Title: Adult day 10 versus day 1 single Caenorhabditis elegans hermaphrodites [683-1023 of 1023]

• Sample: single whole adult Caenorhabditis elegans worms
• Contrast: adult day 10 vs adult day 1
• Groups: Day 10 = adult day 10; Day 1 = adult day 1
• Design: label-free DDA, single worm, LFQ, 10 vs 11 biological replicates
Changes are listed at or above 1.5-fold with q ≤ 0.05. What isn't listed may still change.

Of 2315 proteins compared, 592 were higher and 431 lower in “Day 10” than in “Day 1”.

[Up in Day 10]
• SLY1 homolog (sly-1) [A7LPF3]: 2.1x
• GOLD domain-containing protein (tmed-1) [Q21336]: 2.1x
• Protein pat-12 (pat-12) [Q95QA6]: 2.1x
• Neuropeptide-like peptides nlp-40 (nlp-40) [Q9N4D8]: 2.1x
• Acyl CoA DeHydrogenase (acdh-9) [Q95YB2]: 2.1x
• Uncharacterized protein (CELE_ZK1058.9) [C9IY22]: 2.1x
• Collagen alpha-1(IV) chain (emb-9) [P17139]: 2x
• Globin-like protein (glb-1) [P30627]: 2x
• DB domain-containing protein (CELE_F55H12.4) [P90889]: 2x
• K+/Cl-Cotransporter (kcc-1) [S6FWN4]: 2x
• DeHydrogenases, Short chain (dhs-12) [G5EG13]: 2x
• DUF19 domain-containing protein (CELE_F53H4.2) [Q93778]: 2x
• Cytosolic Fe-S cluster assembly factor NUBP1 homolog (nubp-1) [Q93459]: 2x
• DUF19 domain-containing protein (CELE_D1086.6) [O17729]: 2x
• CCHC-type domain-containing protein (CELE_K08D12.3) [Q966I7]: 2x
• NADH dehydrogenase [ubiquinone] 1 alpha subcomplex subunit 13 (C34B2.8) [O44955]: 2x
• SLC (SoLute Carrier) homolog (slc-25a21) [O62347]: 2x
• Ubiquitin-like protein NEDD8 (ned-8) [Q93725]: 2x
• Glutamate carboxypeptidase 2 homolog (gcp-2.1) [P91406]: 2x
• Glyco_hydro_18 domain-containing protein (chil-10) [Q18607]: 2x
• FACT complex subunit ssrp1-B (hmg-3) [O01683]: 2x
• Guanyl-specific ribonuclease pgl-3 (pgl-3) [G5EBV6]: 2x
• Downstream Of DAF-16 (Regulated by DAF-16) (dod-18) [Q18851]: 2x
• Dehydrogenase/reductase SDR family member 4 (dhrs-4) [G5EGA6]: 2x
• RAs-related GTP-binding protein A (raga-1) [Q22743]: 2x
• Ubiquitin fusion degradation protein 1 homolog (ufd-1) [Q19584]: 2x
• Collagen alpha-2(IV) chain (let-2) [P17140]: 2x
• Nuclear Pore complex Protein (npp-9) [Q21021]: 2x
• Uncharacterized protein C29G2.6 (C29G2.6) [O16887]: 2x
• Dauer Up-Regulated (dur-1) [Q95ZV0]: 2x
• Alpha-mannosidase (aman-1) [Q20829]: 2x
• CP-type G domain-containing protein (C53H9.2) [O01826]: 2x
• Actin-related protein 2/3 complex subunit 5 (arx-7) [O61861]: 2x
• Ras-like GTP-binding protein rhoA (rho-1) [Q22038]: 1.9x
• MAO-C-like dehydratase domain (maoc-1) [Q19058]: 1.9x
• Putative carbonic anhydrase 3 (cah-3) [Q27504]: 1.9x
• GyrI-like domain-containing protein (CELE_T24H7.9) [Q7JPE4]: 1.9x
• UBX domain-containing protein (CELE_H40L08.1) [O45628]: 1.9x
• Protein zwilch homolog (zwl-1) [Q95XP9]: 1.9x
• ACINus (Mammalian Apoptotic Chromatin condensation Inducer in the Nucleus) homolog (acin-1) [P91156]: 1.9x
• Protein BCCIP homolog (ZK1127.4) [Q23402]: 1.9x
• Gelsolin-like protein 1 (gsnl-1) [Q21253]: 1.9x
• CCHC-type domain-containing protein (C27B7.5) [Q18244]: 1.9x
• GST_C_6 domain-containing protein (C25H3.7) [Q8MQC1]: 1.9x
• Calponin-homology (CH) domain-containing protein (cpn-3) [O01542]: 1.9x
• Serine/threonine-protein phosphatase Pgam5, mitochondrial (pgam-5) [Q09422]: 1.9x
• Protein vem-1 (vem-1) [Q7YZW5]: 1.9x
• Putative 6-pyruvoyl tetrahydrobiopterin synthase (ptps-1) [O02058]: 1.9x
• AANAT (Arylalkylamine N-AcetylTransferase) homolog (anat-1) [G4S185]: 1.9x
• Uncharacterized protein F44E2.8 (F44E2.8) [P34438]: 1.9x
• SH3 domain-containing protein (CELE_F49E2.2) [Q20621]: 1.9x
• RRM domain-containing protein (drr-2) [O45781]: 1.9x
• Papilin (mig-6) [O76840]: 1.9x
• Chloride intracellular channel exl-1 (exl-1) [O45405]: 1.9x
• ZM domain-containing protein (pqn-22) [V6CKH6]: 1.9x
• PIPK domain-containing protein (ppk-2) [Q9BL73]: 1.9x
• Acyl carrier protein (CELE_Y56A3A.19) [Q9U241]: 1.9x
• Similarity (CELE_Y110A7A.15) [H2KZ41]: 1.9x
• Disks large homolog 1 (dlg-1) [G5ECY0]: 1.9x
• EGF-like domain-containing protein (CELE_T13C2.6) [H2KZX4]: 1.9x
• Uncharacterized protein (CELE_T21B10.4) [Q22625]: 1.9x
• Protein disulfide-isomerase (CELE_Y49E10.4) [Q9XTU8]: 1.9x
• Putative dihydrofolate reductase (dhfr-1) [Q93341]: 1.9x
• DNA-directed RNA polymerase II subunit RPB1 (ama-1) [P16356]: 1.9x
• Glutathione S-transferase omega (C02D5.4) [D7SFI3]: 1.9x
• Probable glycerol-3-phosphate dehydrogenase 2 (gpdh-2) [P34517]: 1.8x
• Signal peptidase complex catalytic subunit SEC11 (sec-11) [Q9N3D0]: 1.8x
• Argonaute protein hrde-1 (hrde-1) [Q09249]: 1.8x
• Winged helix-turn-helix domain-containing protein (CELE_H14E04.2) [H2L0A4]: 1.8x
• Deoxyribonuclease-2 (nuc-1) [Q17778]: 1.8x
• 60S ribosomal export protein NMD3 (CELE_T25G3.3) [Q22792]: 1.8x
• Putative steroid dehydrogenase 1 (stdh-1) [Q17703]: 1.8x
• Ubiquitin-conjugating enzyme E2 ubc-18 (ubc-18) [Q21633]: 1.8x
• Endoplasmic reticulum chaperone BiP homolog (hsp-4) [P20163]: 1.8x
• ZnF_CDGSH domain-containing protein (cisd-1) [Q5FC71]: 1.8x
• Vesicle-fusing ATPase (vps-4) [Q9BL83]: 1.8x
• mRNA cap guanine-N(7) methyltransferase (tag-72) [Q9XVS1]: 1.8x
• Aminopeptidase-like protein AC3.5 (AC3.5) [Q17405]: 1.8x
• Quinoid DihydroPteridine Reductase (qdpr-1) [Q9XVJ3]: 1.8x
• Vacuolar protein sorting-associated protein 13 (CELE_T08G11.1) [Q94010]: 1.8x
• Acyl-coenzyme A oxidase acox-3 (acox-3) [Q20992]: 1.8x
• Piwi-like protein (ppw-1) [Q86NJ8]: 1.8x
• Moesin/ezrin/radixin homolog 1 (frm-1) [G5EEG8]: 1.8x
• Sm domain-containing protein (lsm-7) [Q23543]: 1.8x
• Microtubule End Binding Protein (ebp-1) [Q9GRZ1]: 1.8x
• Galectin domain-containing protein (CELE_W04B5.3) [H2KZL1]: 1.8x
• Peptidase_M13 domain-containing protein (CELE_F42G10.1) [Q09393]: 1.8x
• Worm AIF (Apoptosis inducing factor) Homolog (wah-1) [Q9U229]: 1.8x
• Suppressor of aph-1 (sao-1) [C6KRN1]: 1.8x
• Proteasome activator complex subunit 4 (C14C10.5) [N1NTN5]: 1.8x
• SHSP domain-containing protein (CELE_Y55F3BR.6) [Q9N350]: 1.8x
• Annexin (nex-2) [Q27512]: 1.8x
• Zinc phosphodiesterase ELAC protein 2 homolog (hoe-1) [O44476]: 1.8x
• Casein kinase II subunit beta (kin-10) [P28548]: 1.8x
• SUMO-activating enzyme subunit uba-2 (uba-2) [Q9NAN1]: 1.8x
• Tubulin alpha chain (tba-7) [O18154]: 1.8x
• Probable replication factor A 73 kDa subunit (rpa-1) [Q19537]: 1.8x
• Guanine nucleotide-binding protein subunit alpha (egl-30) [G5EGU1]: 1.8x
• Transmembrane protein 33 homolog (npp-25) [Q9XWV0]: 1.8x
• Non-muscle MYosin (nmy-1) [Q20641]: 1.8x
• Receptor Mediated Endocytosis (rme-1) [Q9N5B7]: 1.8x
• Probable phosphoribosylformylglycinamidine synthase (pfas-1) [Q19311]: 1.7x
• Glutamate synthase (NADH) (CELE_W07E11.1) [G5EF05]: 1.7x
• Aldo_ket_red domain-containing protein (C35D10.6) [Q18483]: 1.7x
• Glutathione S-transferase 4 (gst-4) [Q21355]: 1.7x
• Methionine aminopeptidase (map-1) [Q965Y1]: 1.7x
• Calnexin (cnx-1) [P34652]: 1.7x
• TranSlocator PrOtein homolog (tspo-1) [B3WFW9]: 1.7x
• Protein DDI1 homolog 1 (ddi-1) [Q17569]: 1.7x
• Succinate dehydrogenase [ubiquinone] flavoprotein subunit, mitochondrial (sdha-2) [O44954]: 1.7x
• CUB_2 domain-containing protein (C17H12.8) [O45078]: 1.7x
• Acyltransferase 3 domain-containing protein (CELE_ZK899.2) [Q23660]: 1.7x
• Glycogen debrancher (agl-1) [O62334]: 1.7x
• C2H2-type domain-containing protein (znf-622) [Q18037]: 1.7x
• Spliceosome associated factor 3, U4/U6 recycling protein (sart-3) [Q17430]: 1.7x
• Signal peptidase complex subunit 2 (spcs-2) [Q9XWW1]: 1.7x
• Tubulin alpha-3 chain (mec-12) [P91910]: 1.7x
• Acylaminoacyl-peptidase (dpf-5) [Q9TYX1]: 1.7x
• ATP synthase subunit s, mitochondrial (C05C8.1) [A6PVA5]: 1.7x
• Fatty acid-binding protein homolog 9 (lbp-9) [Q965W1]: 1.7x
• Protein dhs-3 (dhs-3) [A5JYX5]: 1.7x
• RNA Binding Motif protein homolog (rbm-39) [Q8MXS6]: 1.7x
• RNA-binding protein RO60 (rop-1) [Q27274]: 1.7x
• Ribonuclease T2 protein rnst-2 (rnst-2) [O61887]: 1.7x
• GAT domain-containing protein (C07A12.7) [Q95QX5]: 1.7x
• Intermediate filament protein ifb-1 (ifb-1) [Q19289]: 1.7x
• Tubulin beta-2 chain (tbb-2) [P52275]: 1.7x
• 1-Cys peroxiredoxin (prdx-6) [Q8MXT1]: 1.7x
• Phosphoenolpyruvate carboxykinase (GTP) (pck-1) [O44906]: 1.7x
• Ras-related protein Rab-10 (rab-10) [Q94148]: 1.7x
• PlsC domain-containing protein (acl-9) [Q23087]: 1.7x
• FiLamiN (Actin binding protein) homolog (fln-1) [D0IMZ5]: 1.7x
• CSD domain-containing protein (cey-4) [G5EDV3]: 1.7x
• Inosine-5'-monophosphate dehydrogenase (T22D1.3) [Q9GZH3]: 1.7x
• High mobility group protein hmg-12 (hmg-12) [G5EDQ2]: 1.7x
• AAA domain-containing protein (rfc-2) [O44175]: 1.7x
• Tubulin-specific chaperone B (tbcb-1) [Q20728]: 1.7x
• Adenylyl cyclase-associated protein (cas-1) [H2L023]: 1.7x
• Probable mannose-6-phosphate isomerase (ZK632.4) [P34650]: 1.7x
• PEST proteolytic signal-containing nuclear protein (CELE_Y69A2AR.28) [Q95XH0]: 1.7x
• Skp1-related protein (skr-2) [G5EDD8]: 1.7x
• SPeCtrin (spc-1) [G4S034]: 1.7x
• Ribosome maturation protein SBDS (sbds-1) [Q23202]: 1.7x
• Protein unc-87 (unc-87) [P37806]: 1.7x
• Probable U2 small nuclear ribonucleoprotein A' (mog-2) [Q9BLB6]: 1.7x
• Probable manganese-transporting ATPase catp-8 (catp-8) [P90747]: 1.7x
• Exportin-7 (C35A5.8) [Q18476]: 1.7x
• Small nuclear ribonucleoprotein Sm D3 (snr-1) [Q17348]: 1.7x
• Monoglyceride lipase faah-4 (faah-4) [Q9U217]: 1.7x
• Probable 2-oxoadipate dehydrogenase complex component E1 homolog (ogdh-2) [Q23629]: 1.7x
• Alpha-1,3/1,6-mannosyltransferase ALG2 (algn-2) [Q19265]: 1.7x
• DeHydrogenases, Short chain (dhs-9) [Q9N538]: 1.6x
• Embryonic developmental protein tofu-6 (tofu-6) [Q09293]: 1.6x
• Guanylate kinase (guk-1) [A5HU98]: 1.6x
• DUF4440 domain-containing protein (CELE_R102.2) [Q21888]: 1.6x
• Glutamate--cysteine ligase (gcs-1) [Q20117]: 1.6x
• Reticulon-4-interacting protein 1, mitochondrial (rad-8) [Q4W4Z2]: 1.6x
• Glutathione-independent glyoxalase DJR-1.1 (djr-1.1) [P90994]: 1.6x
• Cell division control protein 42 homolog (cdc-42) [Q05062]: 1.6x
• Pre-mRNA-splicing factor 8 homolog (prp-8) [P34369]: 1.6x
• DFDF domain-containing protein (edc-3) [Q21740]: 1.6x
• UBX domain-containing protein 3 (ubxn-3) [H2L056]: 1.6x
• RAL (Ras-related GTPase) homolog (ral-1) [Q9N3F8]: 1.6x
• Probable replication factor C subunit 5 (F44B9.8) [P34429]: 1.6x
• Transmembrane 9 superfamily member (CELE_Y41D4A.4) [Q95Y24]: 1.6x
• NLPC_P60 domain-containing protein (CELE_H03A11.2) [G5EFE3]: 1.6x
• Chromatin-remodeling complex ATPase chain isw-1 (isw-1) [P41877]: 1.6x
• Uncharacterized protein (CELE_W06A7.2) [Q23186]: 1.6x
• Delta(24)-sterol reductase (CELE_Y7A5A.1) [Q9XVZ2]: 1.6x
• Calcium-transporting ATPase (mca-3) [Q95XP5]: 1.6x
• Protein phosphatase ppm-1.A (ppm-1.A) [Q19775]: 1.6x
• Piwi domain-containing protein (C04F12.1) [Q9XVF1]: 1.6x
• Ubiquitin carboxyl-terminal hydrolase (usp-5) [P91502]: 1.6x
• HMG box-containing protein 5 (hmg-5) [Q94234]: 1.6x
• Probable small nuclear ribonucleoprotein E (snr-6) [Q9XTU6]: 1.6x
• Sigma 1-type opioid receptor (CELE_W08F4.3) [O02109]: 1.6x
• Calexcitin-1 (cex-1) [Q10131]: 1.6x
• TPR_REGION domain-containing protein (rmd-2) [B2D6P1]: 1.6x
• Proteasome activator complex subunit 3 (CELE_Y66D12A.9) [Q95PZ7]: 1.6x
• Lamin-1 (lmn-1) [Q21443]: 1.6x
• Rieske domain-containing protein (CELE_F20D6.11) [Q19655]: 1.6x
• Ubiquitin fusion degradation protein 3 homolog (ufd-3) [G5EES6]: 1.6x
• Putative pyridoxal kinase (pdxk-1) [O01824]: 1.6x
• Abhydrolase_2 domain-containing protein (ath-1) [Q21224]: 1.6x
• Spindle-defective protein 5 (spd-5) [P91349]: 1.6x
• Glucosamine-6-phosphate deaminase (T03F6.3) [Q9XVJ2]: 1.6x
• AO66 ankyrin (unc-44) [Q17490]: 1.6x
• Nuclear protein localization protein 4 homolog 1 (npl-4.1) [H2KYU6]: 1.6x
• Ribosome biogenesis protein WDR12 homolog (wdr-12) [P91343]: 1.6x
• HMG box domain-containing protein (hmg-1.1) [G5EFV4]: 1.6x
• Amine oxidase (C34H4.1) [O45144]: 1.6x
• Serine/threonine-protein phosphatase 2A activator (CELE_Y71H2AM.20) [Q9BL35]: 1.6x
• CUB_2 domain-containing protein (CELE_K08D8.6) [M1Z859]: 1.6x
• WD_REPEATS_REGION domain-containing protein (dyci-1) [A0A486WV95]: 1.6x
• Serine Rich Adhesion Protein-like (srap-1) [A0A5S9MRP0]: 1.6x
• AT hook Transcription Factor family (attf-2) [O17406]: 1.6x
• U2AF splicing factor (uaf-2) [Q9U2U0]: 1.6x
• Signal peptidase complex subunit 3 (spcs-3) [P34525]: 1.6x
• MOSC domain-containing protein (CELE_F56A11.5) [O44517]: 1.6x
• Actin-related protein 3 (arx-1) [Q9N4I0]: 1.6x
• RNA Binding Motif protein homolog (rbm-34) [Q95QL3]: 1.6x
• mRNA-decapping enzyme 1 (dcap-1) [Q9N363]: 1.5x
• Phosphatidylethanolamine-binding protein (CELE_Y69E1A.5) [Q9XW37]: 1.5x
• Kettin homolog (ketn-1) [V6CLP5]: 1.5x
• Myosin regulatory light chain (mlc-4) [Q09510]: 1.5x
• Eukaryotic translation initiation factor 4E-3 (ife-3) [O61955]: 1.5x
• ADP-ribosylation factor 1-like 2 (arf-1) [Q10943]: 1.5x
• Putative guanine nucleotide exchange factor MSS4 homolog (Y62E10A.11) [Q9U1X4]: 1.5x
• Peptidyl-prolyl cis-trans isomerase (cyn-12) [Q18445]: 1.5x
• Phosphoenolpyruvate carboxykinase (GTP) (pck-2) [O02286]: 1.5x
• Profilin-1 (pfn-1) [Q9XW16]: 1.5x
• Regulator of chromosome condensation (ran-3) [Q18211]: 1.5x
• Nuclear Pore complex Protein (npp-21) [Q5WRT8]: 1.5x
• ANK_REP_REGION domain-containing protein (CELE_T07C4.3) [Q9U376]: 1.5x
• F-actin-capping protein subunit beta (cap-2) [P34686]: 1.5x
• PKS_ER domain-containing protein (CELE_ZK829.7) [Q23624]: 1.5x
• DIS3-like exonuclease 2 (disl-2) [Q09568]: 1.5x
• START domain-containing protein (C29F5.1) [Q18310]: 1.5x
• Sm domain-containing protein (lsm-6) [Q95XN6]: 1.5x
• Probable mitochondrial pyruvate carrier 1 (mpc-1) [Q21828]: 1.5x
• Uncharacterized protein (C48E7.1) [O02082]: 1.5x
• Integrin alpha pat-2 (pat-2) [P34446]: 1.5x
• Thioredoxin reductase-like selenoprotein T homolog selt-1.1 (selt-1.1) [Q9U3N5]: 1.5x
• Probable small nuclear ribonucleoprotein Sm D2 (snr-4) [Q18786]: 1.5x
• Glutathione S-Transferase (gst-39) [Q9NAB0]: 1.5x
• Tubulin polymerization-promoting protein homolog (tppp-1) [P91127]: 1.5x
• Eukaryotic translation initiation factor 5A-1 (iff-1) [P34563]: 1.5x
• Probable Hsp90 co-chaperone cdc37 (cdc-37) [O02108]: 1.5x
• Putative pseudouridine synthase B0024.11 (B0024.11) [Q17426]: 1.5x
• Lotus (LOTUS) and TudoR domain containing (lotr-1) [A5Z2T6]: 1.5x
• Probable NADH dehydrogenase [ubiquinone] 1 beta subcomplex subunit 2, mitochondrial (ndub-2) [Q20412]: 1.5x
• PPIase cyclophilin-type domain-containing protein (cyn-15) [Q9U1Q3]: 1.5x
• Peroxisomal catalase 1 (ctl-2) [Q27487]: 1.5x

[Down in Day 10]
• ATP synthase subunit alpha, mitochondrial (atp-1) [Q9XXK1]: 1.7x
• Probable coatomer subunit zeta (copz-1) [O17901]: 1.7x
• Small ribosomal subunit protein mS23 (mrps-23) [P34748]: 1.7x
• Lysophospholipid acyltransferase 5 (mboa-6) [O01925]: 1.7x
• DnaJ homolog dnj-20 (dnj-20) [Q8MPX3]: 1.7x
• Na(+)/H(+) exchange regulatory cofactor-like protein nrfl-1 (nrfl-1) [G5EDM4]: 1.7x
• Probable 26S proteasome complex subunit dss-1 (dss-1) [Q95Y72]: 1.7x
• T-complex protein 1 subunit zeta (cct-6) [P46550]: 1.7x
• T-complex protein 1 subunit gamma (cct-3) [Q9N4J8]: 1.7x
• M20_dimer domain-containing protein (CELE_Y71H2AM.11) [Q9BL46]: 1.7x
• OBG-type G domain-containing protein (CELE_T28D6.6) [G5EGL2]: 1.7x
• Mitochondrial prohibitin complex protein 1 (phb-1) [Q9BKU4]: 1.7x
• CTP synthase (ctps-1) [G5EC98]: 1.7x
• Nematode Specific Peptide family (nsph-3.2) [Q17633]: 1.7x
• ATP synthase-coupling factor 6, mitochondrial (atp-4) [O16517]: 1.7x
• ATPase family AAA domain-containing protein 3 (atad-3) [Q20748]: 1.7x
• Probable prefoldin subunit 5 (pfd-5) [Q21993]: 1.7x
• MFS domain-containing protein (mct-6) [O17328]: 1.7x
• ATP synthase subunit delta, mitochondrial (F58F12.1) [Q09544]: 1.7x
• Mitochondrial Ribosomal Protein, Small (mrps-6) [O61791]: 1.7x
• Probable multifunctional protein ADE2 (paic-1) [Q10457]: 1.7x
• Prolyl 4-hydroxylase subunit alpha-2 (phy-2) [Q20065]: 1.7x
• Myosin-3 (myo-3) [P12844]: 1.7x
• DAF-16/FOXO Controlled, germline Tumor affecting (dct-16) [Q9XX57]: 1.7x
• T-complex protein 1 subunit theta (cct-8) [Q9N358]: 1.7x
• Isocitrate dehydrogenase (idh-2) [O17643]: 1.7x
• Glutathione S-transferase P 10 (gst-10) [Q9N4X8]: 1.7x
• Putative serine protease F56F10.1 (F56F10.1) [P90893]: 1.7x
• Polysaccharide biosynthesis domain-containing protein (CELE_Y54E5A.5) [Q9XWK2]: 1.7x
• Uncharacterized protein F36G3.2 (F36G3.2) [Q09318]: 1.7x
• Transaldolase (tald-1) [Q966C7]: 1.7x
• Elongation factor Tu, mitochondrial (tufm-1) [G5ECM6]: 1.7x
• KASH (Klarsicht/ANC-1/Syne Homology) Domain Protein (kdp-1) [Q95PZ1]: 1.7x
• Thioredoxin domain-containing protein (dpy-11) [G5EC91]: 1.6x
• Small COPII coat GTPase SAR1 (sar-1) [Q23445]: 1.6x
• Heat shock protein Hsp-12.2 (hsp-12.2) [P34328]: 1.6x
• EF-hand domain-containing protein (CELE_T03F1.11) [P91423]: 1.6x
• F-ATPase gamma subunit (CELE_Y69A2AR.18) [Q95XJ0]: 1.6x
• Troponin T (mup-2) [Q27371]: 1.6x
• Complex I-B14.5a (CELE_F45H10.3) [O02267]: 1.6x
• Plug_translocon domain-containing protein (sec-61.a) [O18239]: 1.6x
• Small Glutamine-rich Tetratrico repeat protein (sgt-1) [Q21746]: 1.6x
• NmrA domain-containing protein (nduf-9) [Q9N3H3]: 1.6x
• Probable isocitrate dehydrogenase [NAD] subunit beta, mitochondrial (idhb-1) [Q93353]: 1.6x
• Cytochrome b-c1 complex subunit 1, mitochondrial (ucr-1) [P98080]: 1.6x
• ShKT domain-containing protein (skpo-3) [Q95QH5]: 1.6x
• Butyryl-CoA dehydrogenase (ivd-1) [G5EEH6]: 1.6x
• Nascent polypeptide-associated complex subunit alpha (icd-2) [Q86S66]: 1.6x
• CDGSH Iron Sulfur Domain protein homolog (cisd-3.2) [Q9BKQ9]: 1.6x
• Myosin-2 (myo-2) [P12845]: 1.6x
• Mitochondrial Ribosomal Protein, Small (mrps-28) [Q9XWP0]: 1.6x
• MeValonate Kinase (mvk-1) [Q9N4Z7]: 1.6x
• 39S ribosomal protein L15, mitochondrial (mrpl-15) [Q9BPN6]: 1.6x
• DNaJ domain (Prokaryotic heat shock protein) (dnj-12) [O45502]: 1.6x
• Endoplasmin homolog (enpl-1) [Q22235]: 1.6x
• Cytochrome b-c1 complex subunit Rieske, mitochondrial (isp-1) [O44512]: 1.6x
• Uncharacterized protein F07F6.4 (F07F6.4) [Q09531]: 1.6x
• HATPase_c domain-containing protein (hsp-75) [Q2L6Y6]: 1.6x
• Alkyldihydroxyacetonephosphate synthase (ads-1) [O45218]: 1.6x
• T-complex protein 1 subunit delta (cct-4) [P47208]: 1.6x
• Aldo_ket_red domain-containing protein (C07D8.6) [P91020]: 1.6x
• Fumarylacetoacetase (fah-1) [Q94272]: 1.6x
• N-acyl-L-amino-acid amidohydrolase (C06A6.4) [Q17686]: 1.6x
• Serine/threonine-protein phosphatase PP1-alpha (gsp-1) [Q27497]: 1.6x
• Probable ATP-citrate synthase (acly-1) [P53585]: 1.6x
• Cysteine synthase 1 (cysl-1) [Q93244]: 1.6x
• UPF0375 protein Y45F10C.4 (Y45F10C.4) [O45944]: 1.6x
• NUC173 domain-containing protein (CELE_Y46E12BL.2) [Q965N8]: 1.6x
• Ubiquitin-conjugating enzyme E2 2 (let-70) [P35129]: 1.6x
• Pept_C1 domain-containing protein (cpr-9) [Q20950]: 1.6x
• 2-oxoglutarate dehydrogenase, mitochondrial (ogdh-1) [O61199]: 1.6x
• Glucose-6-phosphate isomerase (gpi-1) [Q9U1Q2]: 1.6x
• Alpha-carbonic anhydrase domain-containing protein (cah-4) [Q8WQD8]: 1.6x
• Heat shock protein 90 (hsp-90) [Q18688]: 1.6x
• Probable glycylpeptide N-tetradecanoyltransferase (nmt-1) [P46548]: 1.6x
• AMP deaminase (ampd-1) [H2KZ18]: 1.6x
• Adenylosuccinate lyase (adsl-1) [Q21774]: 1.6x
• Thioredoxin domain-containing protein 9 (txdc-9) [Q11183]: 1.6x
• GDP-L-fucose synthase (ger-1) [G5EER4]: 1.6x
• Electron transfer flavoprotein subunit beta (CELE_F23C8.5) [Q9TXI4]: 1.6x
• SUI1 domain-containing protein (eif-1) [Q967F1]: 1.6x
• Heat shock protein hsp-6 (hsp-6) [P11141]: 1.6x
• Transcription factor BTF3 homolog (icd-1) [Q18885]: 1.6x
• Mitochondrial Ribosomal Protein, Large (mrpl-37) [O18199]: 1.6x
• Probable isocitrate dehydrogenase [NAD] subunit alpha, mitochondrial (idha-1) [Q93714]: 1.6x
• L-lactate dehydrogenase (ldh-1) [Q27888]: 1.6x
• Probable coatomer subunit gamma (copg-1) [Q22498]: 1.6x
• Probable prefoldin subunit 1 (pfd-1) [Q17827]: 1.5x
• UTP--glucose-1-phosphate uridylyltransferase (rml-1) [Q9XUS4]: 1.5x
• CaDmium Responsive (cdr-6) [G5EET3]: 1.5x
• Glycogenin-1 (gyg-1) [H2KYQ5]: 1.5x
• AP-1 complex subunit gamma (apg-1) [Q8WQB3]: 1.5x
• Zyxin (zyx-1) [Q9U3F4]: 1.5x
• Ribosome production factor 2 homolog (Y54E10A.10) [Q9N3F0]: 1.5x
• Elongation factor 1-alpha (eef-1A.1) [P53013]: 1.5x
• Wrapper/Rega-1/Klingon homolog (wrk-1) [H2KZN8]: 1.5x
• Glycine--tRNA ligase (gars-1) [Q10039]: 1.5x
• Peptidase_M16 domain-containing protein (ucr-2.2) [Q22370]: 1.5x
• Utp12 domain-containing protein (CELE_T10B5.3) [O76407]: 1.5x
• SRP54 domain-containing protein (CELE_F38A1.8) [G4RYA5]: 1.5x
• Acyl carrier protein (CELE_F37C12.3) [Q20122]: 1.5x
• Gal_mutarotas_2 domain-containing protein (aagr-4) [O17352]: 1.5x
• FoP_duplication domain-containing protein (aly-3) [Q21559]: 1.5x
• NADAR domain-containing protein (C08E8.4) [G5EFJ3]: 1.5x
• ATP synthase subunit O, mitochondrial (atp-3) [P91283]: 1.5x
• V-type proton ATPase 116 kDa subunit a 3 (vha-6) [G5EGP4]: 1.5x
• Enoyl-CoA Hydratase (ech-5) [O45106]: 1.5x
• AIP3 domain-containing protein (C14F11.4) [B3WFT8]: 1.5x